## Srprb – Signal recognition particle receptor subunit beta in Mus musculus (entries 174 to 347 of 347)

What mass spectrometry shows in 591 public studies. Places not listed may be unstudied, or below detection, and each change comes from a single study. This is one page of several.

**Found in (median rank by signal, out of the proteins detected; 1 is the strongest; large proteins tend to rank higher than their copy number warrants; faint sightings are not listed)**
- germinal vesicle oocytes: rank 1600 of 3800 (2 studies, 950 to 2300)
- distal colon: rank 2000 of 6000 (1 study)
- subcutaneous adipose tissue: rank 2500 of 8700 (1 study)
- B cells: rank 2100 of 6000 (3 studies, 1800 to 2200)
- cortical neurons: rank 2000 of 5800 (6 studies, 1300 to 3000)
- EpH4 cells: rank 1100 of 1800 (1 study)
- gastrocnemius muscle: rank 1600 of 3400 (5 studies, 1100 to 1700)
- CGR8 cells: rank 2100 of 6000 (1 study)
- forebrain: rank 2300 of 7600 (1 study)
- aortic root: rank 1300 of 2400 (1 study)
- lens: rank 1500 of 3100 (2 studies, 1200 to 1800)
- mast cells: rank 2200 of 6600 (1 study)
- fetal liver HSPCs: rank 1700 of 3800 (1 study)
- cerebellum: rank 2000 of 5500 (7 studies, 1100 to 4200)
- activated T cells: rank 1300 of 2300 (1 study)
- heart: rank 1800 of 4200 (20 studies, middle half 1500 to 2000)
- gastruloids: rank 2000 of 5000 (1 study)
- cortical neurons (Mus musculus with West Nile virus): rank 2000 of 4800 (1 study)
- quadriceps muscle: rank 1800 of 4000 (3 studies, 1100 to 2300)
- pluripotent stem cells: rank 2400 of 7000 (1 study)
- circle of Willis: rank 1800 of 4000 (1 study)
- mixed forebrain culture: rank 1700 of 3300 (1 study)
- Hoxb8-derived neutrophils: rank 1800 of 3900 (1 study)
- epididymal white adipose tissue: rank 2100 of 5500 (4 studies, 1400 to 2500)
- retinal progenitor cells: rank 2000 of 4700 (1 study)
- colon (Mus musculus with Citrobacter rodentium): rank 2000 of 4700 (1 study)
- AML12 cells: rank 2200 of 5800 (2 studies, 2100 to 2400)
- late 2-cell embryo: rank 2100 of 5200 (2 studies, 1900 to 2300)
- 8-cell embryo: rank 1900 of 3900 (2 studies, 1200 to 2600)
- cortical GFP-negative cells: rank 1900 of 3900 (2 studies, 1800 to 1900)
- kidney: rank 2200 of 5200 (19 studies, middle half 1700 to 2800)
- mini-oocytes: rank 2300 of 6000 (1 study)
- bone marrow: rank 2600 of 7600 (2 studies, 2400 to 2800)
- embryo head: rank 2600 of 7400 (1 study)
- activated splenocytes: rank 2200 of 5000 (1 study)
- glomerulus: rank 2400 of 6200 (4 studies, 2000 to 3500)
- muscle stem cells: rank 2300 of 5900 (2 studies, 1900 to 2800)
- bone marrow neutrophils: rank 2000 of 4100 (2 studies)
- right ventricle: rank 2200 of 4800 (2 studies, 1700 to 2600)
- brown adipose tissue: rank 2100 of 4600 (7 studies, 1400 to 2800)
- neuroblastoma tumor: rank 2900 of 8200 (2 studies, 1900 to 3900)
- activated CD4+ T cells: rank 2200 of 4600 (2 studies, 2000 to 2300)
- bone marrow-derived macrophages (Mus musculus with Mycobacterium avium): rank 1500 of 2100 (1 study)
- reticulocytes: rank 1700 of 2700 (1 study)
- ovary: rank 2700 of 6900 (2 studies, 2500 to 2800)
- large intestine: rank 2800 of 7300 (1 study)
- forebrain excitatory neurons: rank 2200 of 4700 (1 study)
- superior mesenteric artery: rank 1600 of 2400 (1 study)
- cortex: rank 2700 of 6700 (1 study)
- naive CD4+ T cells: rank 2000 of 3800 (2 studies, 1600 to 2500)
- intestine: rank 2600 of 6000 (4 studies, 1100 to 4300)
- morula: rank 2000 of 3300 (3 studies, 1000 to 2300)
- hippocampal CA pyramidal cell layer: rank 2200 of 3800 (1 study)
- cecum: rank 2400 of 4200 (1 study)
- adipose tissue: rank 2900 of 6500 (1 study)
- cerebral cortex: rank 2600 of 5100 (4 studies, 1400 to 3700)
- gonadal adipose tissue: rank 2900 of 6400 (1 study)
- aorta: rank 2400 of 4200 (2 studies)
- pelvis: rank 2900 of 6100 (1 study)
- subcutaneous white adipose tissue: rank 2900 of 6100 (3 studies, 2300 to 3100)
- hippocampus: rank 2800 of 5400 (16 studies, middle half 2500 to 3300)
- hypothalamus: rank 3200 of 7100 (2 studies, 2100 to 4200)
- spinal cord: rank 2200 of 3300 (3 studies, 1900 to 3100)
- femur: rank 3000 of 6200 (1 study)
- calvaria: rank 2600 of 4600 (1 study)
- ventral tegmental area: rank 2200 of 3200 (1 study)
- forearm bone: rank 3100 of 6400 (1 study)
- nucleus pulposus: rank 2500 of 4300 (1 study)
- dentate gyrus granule cell layer: rank 2400 of 3700 (1 study)
- brain: rank 3000 of 6000 (24 studies, middle half 2300 to 3700)
- kidney medullary cells: rank 2600 of 4200 (1 study)
- dentate gyrus: rank 2700 of 4700 (1 study)
- cultured hippocampal neurons: rank 2700 of 4400 (1 study)
- kidney glomerulus: rank 3800 of 8800 (1 study)
- kidney tubules: rank 3300 of 6100 (2 studies, 3200 to 3400)
- corpus callosum: rank 3100 of 5100 (2 studies, 2700 to 3500)
- striatum: rank 3700 of 7200 (4 studies, 1500 to 4800)
- prefrontal cortex: rank 3500 of 6200 (3 studies, 3300 to 3700)
- midbrain: rank 3200 of 5100 (1 study)
- thalamus: rank 4400 of 8800 (1 study)
- blood myeloid cells: rank 4000 of 6000 (1 study)

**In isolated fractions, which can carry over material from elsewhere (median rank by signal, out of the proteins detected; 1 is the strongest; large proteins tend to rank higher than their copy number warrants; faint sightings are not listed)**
- GT1-7 cells, light organelle pellet: rank 320 of 3500 (1 study)
- GT1-7 cells, mitochondria: rank 430 of 3400 (1 study)
- bone marrow, membranes: rank 720 of 8500 (1 study)
- brain microvessels, microvascular fragments: rank 840 of 9100 (1 study)
- J774 macrophages, light membranes: rank 510 of 3100 (1 study)
- mesothelial cells, membranes: rank 730 of 6000 (1 study)
- C2C12 cells, cytoplasm: rank 800 of 6900 (1 study)
- small intestinal epithelial cells, membranes: rank 920 of 6400 (1 study)
- embryonic fibroblasts, membranes: rank 760 of 3700 (1 study)
- liver, nuclear extract: rank 1000 of 6500 (1 study)
- intestine, integral membranes: rank 560 of 1900 (1 study)
- E0771 LM2 cells, plasma membrane: rank 760 of 3300 (1 study)
- iKras PDAC cells, OOPS organic phase: rank 720 of 2600 (1 study)
- hepatic stellate cells, membranes: rank 900 of 3900 (1 study)
- liver, mitochondria: rank 760 of 2600 (2 studies, 720 to 800)
- lung, extracellular vesicles: rank 990 of 3600 (1 study)
- pluripotent stem cells, chromatin: rank 1300 of 5600 (1 study)
- stem cells, chromatin: rank 1200 of 4300 (1 study)
- brain and spinal cord, myelin: rank 1200 of 4400 (1 study)
- liver, cytoplasm: rank 1600 of 6600 (1 study)
- heart, membranes: rank 1400 of 4900 (1 study)
- lung, nuclear extract: rank 2000 of 7400 (1 study)

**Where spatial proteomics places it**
- endoplasmic reticulum and golgi apparatus: E14TG2a cells

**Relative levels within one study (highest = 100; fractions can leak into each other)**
- intestinal crypt (Paneth cell-enriched) 100, intestinal villus 30, intestinal smooth muscle 20
- spleen 100, thymus 99, lung 43
- blastocyst 100, MII oocytes 57, late 1-cell embryo 54, morula 40, down to 8-cell embryo 31
- BV-2 cells 100, cultured microglia 61, microglia 37
- liver 100, kidney 50, brain 37
- small intestine 100, stomach 94, liver 76, lung 70, down to heart 33
- fractions of neural stem cells: nucleus 100, whole 65, cytosol 12
- fractions of 4T1 cells: blebbisomes 100, motile vesicles 95, 2800 g pellet 72, large extracellular vesicles 33, down to small extracellular vesicles 5

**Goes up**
- high-fat diet vs normal chow diet — aorta arch of adult male Ldlr-/- mice — 1.5× (n=5)
- LPS + IL-4 stimulation vs naive — primary B cells from mouse lymph nodes, activated in culture — 1.8× (n=3)
- activated vs naive — primary B cells from mouse lymph nodes — 1.6× (n=3)
- LPS and IL-4 (24 h) vs naive — CD19+ B cells sorted from lymph nodes of adult C57BL/6 mice — 1.7× (n=3)
- blastocyst vs full-grown oocyte — blastocysts from C57BL/6J female x PWK/PhJ male mice, cultured in vitro from 8-cell embryos vs full-grown oocytes of C57BL/6J female mice — 2.3× (n=2)
- CD3/CD28 activation for 24 h vs non-stimulated, empty vector — primary CD4+ T cells from mice transduced with an empty vector — 1.7× (n=4)
- CD3/CD28 activation for 48 h vs non-stimulated, empty vector — primary CD4+ T cells from mice transduced with an empty vector — 1.9× (n=4)
- wild-type C. rodentium-attached cells (6 dpi) vs uninfected — EpCAM+ colonic epithelial cells sorted from distal colon of C57BL/6 mice — 1.7× (n=3)
- CRM12 C. rodentium-attached cells (6 dpi) vs uninfected — EpCAM+ colonic epithelial cells sorted from distal colon of C57BL/6 mice — 1.8× (n=3)
- CYLD-deficient vs wild-type, day 3 of reprogramming — mouse embryonic fibroblasts and early iPSC colonies during reprogramming with Yamanaka factors — 1.7× (n=3)
- 72 h vs 0 h — mouse embryonic stem cell-derived gastruloids — 1.5× (n=3)
- LPS (24 h) vs untreated, in Kdm5b knockout cells — immortalized adult-derived mouse microglial (IMG) cells — 1.5× (n=3)
- wild-type Citrobacter rodentium infection vs uninfected — intestinal epithelial cells isolated from the colon of mice — 1.4× (n=2)
- DEN-induced tumor vs nontumor tissue of DEN-treated mice — mitochondria isolated from liver of adult C3H/HeJ mice — 1.8× (n=9)
- SEKI melanoma xenograft cachexia vs tumour-free controls, females — liver of BALB/c nude mice — 1.4× (n=2)
- low arginine vs normal arginine medium, both with DMSO — mouse MBEC4 brain microvascular endothelial cells — 1.7× (n=3)
- low arginine vs normal arginine medium, both with GCN2iB — mouse MBEC4 brain microvascular endothelial cells — 1.5× (n=3)
- RNF185 shRNA knockdown vs empty pLKO vector control — mouse prostate cancer MPC3 cells — 1.5× (n=3)
- 24 h activation with anti-CD3/CD28 vs resting, young mice — naive CD4+ T cells purified from spleens of mice — 1.6× (n=3)
- valinomycin vs vehicle — mouse NIH-3T3 fibroblasts — 2.1× (n=3)
- 24 h 2D culture of primary hepatocytes vs whole liver — primary hepatocytes isolated from liver of adult male C57BL/6NTac mice and 2D-cultured vs liver of adult male C57BL/6NTac mice — 6.1× (n=8)
- Maea conditional knockout (Vav1-Cre) vs wild type — sorted blood reticulocytes of mice — 1.5× (n=2)
- zygotene vs leptotene spermatocytes — sorted male germ cells from mouse testis — 1.5× (n=3)
- activated (CD11a-positive) vs control (CD11a-negative) CD4+ T cells, in wild-type mice — flow-sorted splenic CD4+ T cells from Plasmodium chabaudi-infected mice at day 6 of infection — 1.6× (n=3)

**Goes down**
- day 3 vs day 0 of reprogramming, wild-type — mouse embryonic fibroblasts and early iPSC colonies during reprogramming with Yamanaka factors — 1.9× (n=3)
- day 3 vs day 0 of reprogramming, CYLD-deficient — mouse embryonic fibroblasts and early iPSC colonies during reprogramming with Yamanaka factors — 1.6× (n=3)
- Lonp1 siRNA knockdown vs non-targeting siRNA, both in Clpp knockout cells — immortalized mouse embryonic fibroblasts — 1.7× (n=3)
- dTAG-V1 (24 h) vs DMSO — ZFP143-FKBP knock-in E14 mouse embryonic stem cells — 1.7× (n=4)
- late 2-cell embryo vs late 1-cell embryo — mouse oocytes and preimplantation embryos — 1.5× (n=3)
- 4F mini-oocytes (day 21) vs in vivo fully grown oocytes — oocyte-like cells (mini-oocytes) induced in culture from mouse embryonic stem cells vs fully grown oocytes collected from ovaries of mice — 4.4× (n=3)
- 8F mini-oocytes (day 21) vs in vivo fully grown oocytes — oocyte-like cells (mini-oocytes) induced in culture from mouse embryonic stem cells vs fully grown oocytes collected from ovaries of mice — 2.6× (n=3)
- valinomycin with oleic acid vs valinomycin alone — mouse NIH-3T3 fibroblasts — 4.7× (n=3)
- cycloheximide vs control — mouse NIH/3T3 fibroblasts — 1.6× (n=4)
- round spermatids vs late diplotene spermatocytes — sorted male germ cells from mouse testis — 1.5× (n=3)

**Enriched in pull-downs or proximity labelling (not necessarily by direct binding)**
- FZD4-BioID pull-down vs GFP-BioID pull-down — streptavidin pull-downs of V5-FZD4-BioID from mouse bEnd.3 brain endothelial cells vs streptavidin pull-downs of GFP-BioID from mouse bEnd.3 brain endothelial cells — 3.7× (n=2)
- TurboID-expressing cells vs untransduced cells, both with biotin and PBS — streptavidin pull-downs of biotinylated proteins from BV-2 mouse microglia expressing TurboID alone vs streptavidin pull-downs of biotinylated proteins from untransduced BV-2 mouse microglia — quantified only in TurboID PBS (n=3)
- FAM134B1/FAM134B2 complex pull-down vs uninduced control — BiCAP GFP-trap pull-downs of FAM134B1-Venus fragment complexes from C2C12 myotubes — 3.7× (n=4)
- ATG7(2) pull-down vs empty vector pull-down — anti-FLAG pull-downs from Atg7 knockout mouse embryonic fibroblasts — 2.3× (n=3)
- BMAL1 pull-down vs IgG, nucleolar fraction at ZT20 — pull-downs from nucleolar fractions of livers of wild-type mice vs pull-downs from pooled nucleoplasmic and nucleolar fractions of livers of wild-type mice — 3.3× (n=4)
- biotin added vs no biotin, after yeast cell uptake — streptavidin pull-downs from mouse MuTuDC dendritic cells expressing TurboID-IRAP — 2.6× (n=4)
- HA-FLAG-CCNF pull-down vs HA-FLAG-TBC1D7 pull-down — anti-HA pull-downs from mouse N2a cells stably expressing HA-FLAG-tagged proteins — quantified only in CCNF bait (n=3)

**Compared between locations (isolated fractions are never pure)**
- MoVes vs small EVs — extracellular vesicles from mouse 4T1 breast cancer cells — 20× higher (n=3)
- MoVes vs large EVs — extracellular vesicles from mouse 4T1 breast cancer cells — 2.5× higher (n=3)
- brain capillary fraction vs whole brain lysate — Mus musculus — 2.7× higher (n=4)
- isolated brain endothelial cells vs full brain tissue — Mus musculus — 3.1× higher (n=4)
- cerebellum vs frontal cortex — Mus musculus — 1.5× higher (n=8)
- secretory progenitors and deep crypt secretory cells vs stem cells — Mus musculus — 2× higher (n=3)
- cTECs vs mTECs — Mus musculus — 1.3× lower (n=3)
- crypt region (Paneth cell-enriched) vs villi — laser-capture microdissected regions of mouse small intestine — 3.3× higher (n=3)
- crypt region (Paneth cell-enriched) vs smooth muscle — laser-capture microdissected regions of mouse small intestine — 5.1× higher (n=3)
- kidney vs brain — Mus musculus — 1.3× higher (n=2)
- kidney vs liver, ZT4 — Mus musculus nuclear extract — 3.3× lower (n=3)
- kidney vs liver, ZT7 — Mus musculus nuclear extract — 4.1× lower (n=3)
- kidney vs liver, ZT10 — Mus musculus nuclear extract — 2.1× lower (n=3)
- liver vs brain — Mus musculus — 2.6× higher (n=2)
- lung vs liver, ZT7 — Mus musculus nuclear extract — 2.2× lower (n=3)
- lung vs liver, ZT10 — Mus musculus nuclear extract — 1.8× lower (n=3)
- nucleus vs cytosol — mouse neural stem cells — 7× higher (n=4)
- TIS vs parental cell lysate — Mus musculus T-cell blasts — 5.9× lower (n=3)
- exosomes vs parental cell lysate — Mus musculus T-cell blasts — 2.9× lower (n=3)

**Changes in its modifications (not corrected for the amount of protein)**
- S110 phosphorylation (P47758): long-acting glucagon analogue vs vehicle, chow diet — liver of mice — 5.3× higher (n=4)
- T253 phosphorylation (P47758): dexamethasone vs untreated, both insulin-stimulated — mouse 3T3-L1 adipocytes differentiated in culture — 1.8× lower (n=4)